## DNA helicase (RHTO_01781) in Rhodotorula toruloides

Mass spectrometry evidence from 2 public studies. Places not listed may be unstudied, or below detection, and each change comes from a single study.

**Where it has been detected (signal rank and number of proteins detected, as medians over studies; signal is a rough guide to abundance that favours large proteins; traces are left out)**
- cultured cells  rank 1900 of 3000 (2 studies, 1800 to 2000)

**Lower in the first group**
- 120 h stationary phase vs 48 h exponential phase [Rhodotorula toruloides cells grown on xylose in batch bioreactors]: 3.6-fold (n=3)
- 168 h late stationary phase vs 48 h exponential phase [Rhodotorula toruloides cells grown on xylose in batch bioreactors]: 4.6-fold (n=3)